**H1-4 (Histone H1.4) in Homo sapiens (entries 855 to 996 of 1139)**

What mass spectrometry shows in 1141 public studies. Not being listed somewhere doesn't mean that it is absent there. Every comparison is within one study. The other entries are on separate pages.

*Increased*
- day 14 of neuronal differentiation vs undifferentiated iPSCs [human KOLF2.1J iPSCs differentiated into neurons in culture]: 2.7x (n=5); this study has 2 more such comparisons
- day 1 vs day 0 of doxycycline-induced NGN3 differentiation [human NGN3-inducible iPSC-derived neurons (NGN3m line) differentiated in culture]: 1.7x (n=3)
- day 3 vs day 0 of doxycycline-induced NGN3 differentiation [human NGN3-inducible iPSC-derived neurons (NGN3m line) differentiated in culture]: 3.3x (n=3)
- day 5 vs day 0 of doxycycline-induced NGN3 differentiation [human NGN3-inducible iPSC-derived neurons (NGN3m line) differentiated in culture]: 3x (n=3)
- day 7 of differentiation vs day 0 iPSCs [human Ff-I01 iPSCs differentiated into hepatocyte-like cells in 2D culture]: 1.7x (n=3)
- day 9 of differentiation vs day 0 iPSCs [human Ff-I01 iPSCs differentiated into hepatocyte-like cells in 2D culture]: 1.8x (n=3)
- day 11 of differentiation vs day 0 iPSCs [human Ff-I01 iPSCs differentiated into hepatocyte-like cells in 2D culture]: 2.4x (n=3)
- heat shock (1 h recovery) vs mock shock [NP-40-soluble proteins of human K562 cells]: 1.7x (n=3)
- differentiation day 1 (24 h) vs proliferating myoblasts (day -1) [immortalized human KM155C25 skeletal muscle satellite cells]: 1.4x (n=3)
- differentiation day 2 (48 h) vs proliferating myoblasts (day -1) [immortalized human KM155C25 skeletal muscle satellite cells]: 1.5x (n=3)
- differentiation day 3 (72 h) vs proliferating myoblasts (day -1) [immortalized human KM155C25 skeletal muscle satellite cells]: 1.5x (n=3)
- differentiation day 4 (96 h) vs proliferating myoblasts (day -1) [immortalized human KM155C25 skeletal muscle satellite cells]: 1.6x (n=3)
- lymphocyte-rich hepatocellular carcinoma vs adjacent normal tissue [formalin-fixed paraffin-embedded liver tissue from patients with hepatocellular carcinoma]: 1.5x (n=13)
- MALAT1 knockdown vs negative control [human LM3 hepatocellular carcinoma cells]: quantified only in MALAT1 knockdown (n=3)
- long-term estrogen-deprived (LTED) vs parental, both serum-starved and unstimulated [human MCF7 breast cancer cells]: 2.7x (n=3)
- tamoxifen-resistant (TAMR) vs parental, both serum-starved and unstimulated [human MCF7 breast cancer cells]: 2.3x (n=3)
- long-term estrogen-deprived (LTED) cells in their own estrogen-free medium vs parental cells in normal medium [human MCF7 breast cancer cells]: 2.3x (n=3)
- tamoxifen-resistant (TAMR) cells with 4-hydroxytamoxifen vs parental cells in normal medium [human MCF7 breast cancer cells]: 1.6x (n=3)
- wild-type COX4I1 cDNA vs empty vector [mitochondria isolated from COX4I1-knockout human MOLM-13 leukemia cells]: 1.4x (n=3)
- 100 nM crenolanib vs DMSO control [human MOLM-14 acute myeloid leukemia cells]: 1.6x (n=3)
- crenolanib plus HPI-1 combination vs DMSO control [human MOLM-14 acute myeloid leukemia cells]: 1.4x (n=3)
- EZH2 inhibitor vs DMSO [human OCI-Ly8 diffuse large B cell lymphoma cells]: 1.6x (n=4)
- synovial sarcoma vs undifferentiated pleomorphic sarcoma [formalin-fixed paraffin-embedded soft tissue sarcoma tumours from patients]: 2.2x (n=8)
- 4 days vs 0 min of differentiation [human pluripotent stem cells differentiating into cerebral organoids]: 1.6x (n=4)
- 8 days vs 0 min of differentiation [human pluripotent stem cells differentiating into cerebral organoids]: 2x (n=4)
- SW620 vs SW480 cells [human SW620 colorectal adenocarcinoma cells vs human SW480 colorectal adenocarcinoma cells]: 1.7x (n=3)
- MVA infection (4 h) vs mock-infected (4 h) [PMA-differentiated human THP-1 macrophages]: 1.4x (n=2)
- MVA infection (12 h) vs mock-infected (12 h) [PMA-differentiated human THP-1 macrophages]: 2.3x (n=2)
- MVA infection with cytosine arabinoside (12 h) vs mock-infected (12 h) [PMA-differentiated human THP-1 macrophages]: 2.1x (n=2)
- heat-inactivated MVA (12 h) vs mock-infected (12 h) [PMA-differentiated human THP-1 macrophages]: 1.7x (n=2)
- M1 polarisation (IFN-γ and LPS) vs unpolarised M0 [serum-free conditioned medium from PMA-differentiated human THP-1 macrophages]: 1.8x (n=3)
- DON vs untreated [human U1 promonocytic cells latently infected with HIV-1]: 1.8x (n=3)

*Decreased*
- 6 Gy irradiation (48 h) vs untreated, in PBRM1 knockout cells [human 1BR3-hTERT immortalized fibroblasts]: 1.6x (n=2)
- 22Rv1 prostate cancer cells vs benign RWPE-1 cells, both in MEM [human 22Rv1 prostate cancer cells vs human RWPE-1 benign prostate epithelial cells]: 82x (n=3)
- Entamoeba histolytica infection vs uninfected [3D intestinal tissue model of human colon]: 2.4x (n=3)
- auranofin vs untreated control [human A375 melanoma cells]: 1.6x (n=3)
- bleomycin (60 ug/mL, 72 h) vs DMSO control [human A549 lung adenocarcinoma cells]: 2.5x (n=5)
- PRDX6 knockdown vs control siRNA [human A549 lung carcinoma cells]: 1.7x (n=3)
- 4 Gy ionizing radiation vs unirradiated, both control siRNA [human A549 lung carcinoma cells]: 1.8x (n=3)
- adrenocortical tumour vs normal adrenal tissue [adrenal gland tissue from children]: 1.8x (n=32)
- EBV infection (2 days) vs uninfected [primary B cells isolated from human peripheral blood and cultured]: 2x (n=3)
- EBV infection (4 days) vs uninfected [primary B cells isolated from human peripheral blood and cultured]: 11x (n=3)
- EBV infection (7 days) vs uninfected [primary B cells isolated from human peripheral blood and cultured]: 14x (n=3)
- EBV infection (14 days) vs uninfected [primary B cells isolated from human peripheral blood and cultured]: 13x (n=3)
- EBV infection (28 days) vs uninfected [primary B cells isolated from human peripheral blood and cultured]: 9.1x (n=3)
- 50 µM morphine (24 h) vs untreated [extracellular vesicles released by primary human brain microvascular endothelial cells grown in culture]: 1.8x (n=3)
- SARS-CoV-2 infection (24 h) vs mock [human Calu-3 cells]: 1.5x (n=3)
- TWS119 (7 µmol/L) vs DMSO [chronically stimulated human primary CD8+ T cells expanded in culture]: 2.5x (n=3)
- development group (neonates and infants) vs children and adults [brain microvessels isolated from post-mortem human cortex]: 1.7x (n=10)
- p62 knockdown vs control shRNA [cultured human cancer cells carrying mutant p53 R273H]: 2.4x (n=2)
- p53 and p62 double knockdown vs control shRNA [cultured human cancer cells carrying mutant p53 R273H]: 2.6x (n=2)
- menadione vs untreated [human DU145 prostate cancer cells]: 2.5x (n=4)
- doxycycline-induced EWSR1-FLI1 knockdown vs untreated [human EW-1 Ewing sarcoma cells with doxycycline-inducible EWSR1-FLI1 shRNA]: 1.6x (n=3)
- doxycycline-induced EWSR1-FLI1 knockdown vs untreated [human EW-7 Ewing sarcoma cells with doxycycline-inducible EWSR1-FLI1 shRNA]: 2x (n=3)
- neoplastic parenchyma vs histologically healthy acinar parenchyma [microdissected parenchymal regions of pancreas from pancreatic ductal adenocarcinoma patients]: 1.6x (n=9)
- conditioned medium from UVA-irradiated NHEK vs from non-irradiated NHEK [human HaCaT keratinocyte cell line]: 1.9x (n=7)
- USP18 knockout vs wild type, both treated with IFN [human HAP1 cells]: 2.2x (n=3)
- IFNα2a vs untreated, in USP18 knockout [human HAP1 cells]: 2x (n=3)
- gefitinib-resistant HCC827/GR vs parental HCC827 [human HCC827 lung adenocarcinoma cells]: 1.8x (n=3)
- TGFB1 (10 ng/mL, 48 h) vs untreated [human HCCLM3 hepatocellular carcinoma cells]: 1.6x (n=3)
- BRG1 knockout after 8 months vs early time point [human HCT116 colorectal cancer cells]: 1.7x (n=2)
- MG132 vs untreated, in wild type [mitochondria isolated from human HEK293 cells]: 2.1x (n=3)
- hypoxia (1% O2, 1 week) vs normoxia (21% O2) [human HEK293 wild-type cells]: 2.3x (n=3)
- chronic heat stress 39 °C for 4 days vs 37 °C, Hsp90α knockout [human HEK293T cells]: 2.1x (n=3)
- chronic heat stress 39 °C for 4 days vs 37 °C, Hsp90β knockout [human HEK293T cells]: 1.7x (n=3)
- TIMMDC1 knockout vs wild type [human HEK293T cells]: 1.5x (n=3)
- ATRA (10 µM, 72 h) vs no ATRA, wild type [human HL-60 cells]: quantified only in WT 72 h (n=2)
- CD44 siRNA knockdown vs control [human Hs578T breast cancer cells]: 1.5x (n=3)
- 50 µM mitragynine (24 h) vs DMSO vehicle [human HT-29 colorectal adenocarcinoma cells]: 1.8x (n=5)
- SARS-CoV infection (24 h) vs mock [human Huh7 hepatoma cells]: 4.7x (n=3)
- SARS-CoV infection (48 h) vs mock [human Huh7 hepatoma cells]: 4.3x (n=3)
- replicative senescent vs proliferative [NP-40-insoluble fraction of human IMR90 lung fibroblasts]: 2x (n=4)
- replicative senescent vs proliferative, both ATP-supplemented [NP-40-insoluble fraction of human IMR90 lung fibroblasts]: 2.2x (n=4)
- Inflachromene (5 days) vs untreated [proliferative early-passage human IMR90 lung fibroblasts]: 2x (n=3)
- serum starvation (0.01% FBS, 1 day) vs complete medium [proliferative early-passage human IMR90 lung fibroblasts]: 1.8x (n=3)
- replicative senescent vs proliferative cells [human IMR90 lung fibroblasts]: 1.9x (n=4)
- replicative senescence vs proliferative cells [human IMR90 lung fibroblasts]: 2.2x (n=4)
- replicative senescence vs proliferative [human IMR90 lung fibroblasts]: 1.6x (n=4)
- replicative senescence vs proliferative, both treated with 8 uM Bortezomib for 4 h [human IMR90 lung fibroblasts]: 1.8x (n=4)
- day 1 vs day 0 of neuronal differentiation [H9 human embryonic stem cells differentiating into induced neurons by NGN2 induction]: 1.7x (n=2)
- 9 days of differentiation vs undifferentiated iPSCs [human iPSC-derived NGN2-induced glial-free excitatory neurons (igNeurons) differentiated from iPSCs]: 6.7x (n=3)
- day 40 neurons vs undifferentiated iPSCs [human iPSC-derived NGN2-induced glial-free excitatory neurons (igNeurons) differentiated from iPSCs]: 9.8x (n=3)
- ML792 (400 nM, 48 h) vs DMSO vehicle [human ChiPS4 induced pluripotent stem cells]: 1.8x (n=4)
- lesional vs non-lesional skin of psoriasis patients [laser-microdissected inner epidermis (excluding stratum corneum) of human skin biopsies]: 1.7x (n=8)
- lesional psoriasis skin vs healthy control skin [laser-microdissected inner epidermis (excluding stratum corneum) of human skin biopsies]: 1.6x (n=8)
- day 17 of differentiation vs day 0 iPSCs [human Ff-I01 iPSCs differentiated into hepatocyte-like cells in 2D culture]: 1.8x (n=2)
- day 21 of differentiation vs day 0 iPSCs [human Ff-I01 iPSCs differentiated into hepatocyte-like cells in 2D culture]: 2.8x (n=3)
- RNF19B activation vs non-targeting control, both after CTL019 CAR-T cells [human JeKo-1 mantle cell lymphoma cells with CRISPR activation]: 2.5x (n=3)
- chronic BRAF-inhibitor resistant vs parental, both DMSO-treated [human K029A melanoma cells]: 1.5x (n=3)
- imatinib-resistant ImR vs parental K562, both drug-free [human K562 chronic myeloid leukemia cells and their imatinib-resistant derivative ImR]: 2x (n=4)
- LNCaP prostate cancer cells vs benign RWPE-1 cells, both in MEM [human LNCaP prostate cancer cells vs human RWPE-1 benign prostate epithelial cells]: 290x (n=3)
- 10 nM R1881 vs ethanol vehicle [human LNCaP cells grown in charcoal-stripped serum medium]: 1.9x (n=3)
- fibrotic uninvolved airways vs non-fibrotic control airways [airway cells laser-microdissected from human lung tissue sections]: 2.9x (n=6)
- fibrotic honeycomb airways vs non-fibrotic control airways [airway cells laser-microdissected from human lung tissue sections]: 3.9x (n=6)
- M1 macrophages vs monocytes [monocyte-derived myeloid cells from healthy human blood donors vs monocytes from healthy human blood donors]: 2.8x (n=3)
- M2 macrophages vs monocytes [monocyte-derived myeloid cells from healthy human blood donors vs monocytes from healthy human blood donors]: 2.7x (n=3)
- TGF-β1 (10 days) vs untreated [human MCF10A cells]: 1.4x (n=2)
- palbociclib (7 days) vs DMSO, in serum-containing medium [human MDA-MB-231 breast cancer cells]: 6.9x (n=2)
- palbociclib (7 days) vs DMSO, serum-free medium for the last 24 h [human MDA-MB-231 breast cancer cells]: 5.2x (n=3)
- palbociclib (7 days) vs DMSO [serum-free culture medium of human MDA-MB-231 breast cancer cells]: 1.5x (n=3)
- TR-57 (150 nM, 48 h) vs DMSO vehicle [human MDA-MB-231 triple-negative breast cancer cells]: 1.7x (n=11)
- talazoparib (50 nM, 48 h) vs DMSO [human MEL202 uveal melanoma cells with SF3B1 R625G mutation]: 1.4x (n=3)
- formalin-fixed paraffin-embedded vs fresh frozen preservation [WHO grade I meningioma tumour tissue from patients]: 3.5x (n=8)
- doxycycline-induced EWSR1-FLI1 knockdown vs untreated [human MHH-ES-1 Ewing sarcoma cells with doxycycline-inducible EWSR1-FLI1 shRNA]: 2.2x (n=3)
- IGF1 supplementation vs none, day 3 of differentiation [primary human myotubes differentiated in culture from skeletal muscle myoblasts in serum-free medium]: 1.6x (n=4)
- IGF1 supplementation vs none, day 5 of differentiation [primary human myotubes differentiated in culture from skeletal muscle myoblasts in serum-free medium]: 2x (n=4)
- IGF1 supplementation vs none, day 7 of differentiation [primary human myotubes differentiated in culture from skeletal muscle myoblasts in serum-free medium]: 1.7x (n=4)
- IGF1 supplementation vs none, day 8 of differentiation [primary human myotubes differentiated in culture from skeletal muscle myoblasts in serum-free medium]: 1.7x (n=4); this study has 3 more such comparisons
- KANSL2 overexpression vs empty-vector control [human NCI-H929 multiple myeloma cells]: 1.9x (n=4)
- day 21 neural stem cells vs day 0 iPSCs [3D neural stem cell spheroids derived from human SBAD2 iPSCs by neural induction vs human SBAD2 induced pluripotent stem cells]: 2.1x (n=5)
- radioresistant OE33R vs parental radiosensitive OE33P [human OE33 oesophageal adenocarcinoma cells]: 1.6x (n=4)
- RMC-7977 (168 h) vs DMSO [human PANC-1 pancreatic cancer cells]: 1.9x (n=3)
- acinar cell carcinoma vs normal [formalin-fixed paraffin-embedded pancreas tissue from people]: 1.5x (n=9)
- 5 uM brequinar (24 h) vs DMSO [human PaTu-8902 pancreatic cancer cells]: 1.9x (n=3)
- 500 nM brequinar (7 days) vs DMSO [human PaTu-8902 pancreatic cancer cells]: 2.1x (n=3)
- 5 uM brequinar (7 days) vs DMSO [human PaTu-8902 pancreatic cancer cells]: 3.3x (n=3)
- PC3 prostate cancer cells vs benign RWPE-1 cells, both in MEM [human PC3 prostate cancer cells vs human RWPE-1 benign prostate epithelial cells]: 33x (n=3)
- day 18 vs day 0 of neuronal induction, 2D culture [human ReNcell neural stem cells differentiated into neurons]: 1.5x (n=2)
- day 18 vs day 0 of neuronal induction, 3D culture [human ReNcell neural stem cells differentiated into neurons]: 2.9x (n=2)
- 48 h after enzymatic dissociation vs undissociated monolayer [human induced pluripotent stem cell-derived retinal pigment epithelium monolayers]: 1.5x (n=3)
- palbociclib 6 days vs 2 days [human RPE1 cells arrested in G1 with palbociclib]: 2.1x (n=3)
- palbociclib alone (enlarged) vs palbociclib plus Torin1 for 6 days [human RPE1 cells arrested in G1 with palbociclib]: 3.5x (n=3)
- enlarged cells vs contact-inhibited cells, both in palbociclib for 6 days [human RPE1 cells arrested in G1 with palbociclib]: 3.2x (n=3)
- rosiglitazone vs DMSO (4 days) [in vitro differentiated human SGBS adipocytes]: 1.5x (n=4)
- 10 µM TBBPA vs DMSO (4 days) [in vitro differentiated human SGBS adipocytes]: 2x (n=4)
- 10 µM TBBPS vs DMSO (4 days) [in vitro differentiated human SGBS adipocytes]: 1.7x (n=4)
- 10 µM TCBPA vs DMSO (4 days) [in vitro differentiated human SGBS adipocytes]: 1.7x (n=4); this study has 3 more such comparisons
- FT671 vs DMSO, undifferentiated [human SH-SY5Y neuroblastoma cells]: 2.2x (n=3)
- ST8Sia2 siRNA silencing vs transfection reagent alone, both infected with T. cruzi [human SH-SY5Y neuroblastoma cells infected with Trypanosoma cruzi]: 1.5x (n=3)
- psoriatic lesional skin vs healthy skin [skin biopsies of human volunteers and psoriasis patients]: 1.9x (n=5)
- lesional vs normally looking skin of psoriasis patients [skin biopsies of human volunteers and psoriasis patients]: 1.9x (n=5)
- 2 days after wounding vs 1 day after wounding [full-thickness skin biopsies from leg wounds of healthy older adults]: 1.4x (n=14)
- abrocitinib 4 weeks vs before treatment, lesional skin [skin tape strips from adults with moderate-to-severe atopic dermatitis, abrocitinib arm]: 2.3x (n=11)
- Pladienolide B (1.5 nM, 48 h) vs untreated [human SW620 colorectal adenocarcinoma cells]: 2.4x (n=3)
- GPX1 shRNA knockdown vs non-targeting control shRNA [human T-5H-FC#1 myxoid liposarcoma model cells transduced with lentiviral shRNA, grown as adherent monolayer cultures]: 1.7x (n=3)
- LPS (100 ng/ml, 24 h) vs untreated [human THP-1 monocytic cells]: 2x (n=3)
- temozolomide for 6 days vs untreated [human U251 glioblastoma cells under continuous temozolomide treatment]: 2.1x (n=5)
- TBXT-inhibiting DARPin D4 vs control DARPin E3_5, both with non-targeting sgRNA [human UM-Chor1 chordoma cells expressing Cas9]: 1.6x (n=3)
- TBXT-inhibiting DARPin D4 vs control DARPin E3_5, both with IGFBP3 knockout [human UM-Chor1 chordoma cells expressing Cas9]: 1.7x (n=3)
- osteoblastic vs osteolytic prostate cancer bone metastasis [decalcified lumbar vertebral cancellous bone from human cadavers]: 2.1x (n=14)
- aging vs control [human WI-38 fibroblast cells]: 14x
- miR-141 overexpression vs scrambled control [human WPMY-1 prostate stromal cells]: 2.7x (n=3)